Title: kif13ba, Kinesin-like protein KIF13B isoform X1 in Danio rerio

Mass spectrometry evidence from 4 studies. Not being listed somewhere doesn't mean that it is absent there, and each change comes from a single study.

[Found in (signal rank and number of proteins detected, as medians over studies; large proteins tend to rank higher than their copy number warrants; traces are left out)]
• larval trunk  rank 1800 of 5700 (1 study)
• liver  rank 2000 of 5200 (1 study)
• ventricle  rank 2900 of 5000 (1 study)
• atrium  rank 3300 of 5300 (1 study)
• PAC2 cells  rank 4000 of 6400 (1 study)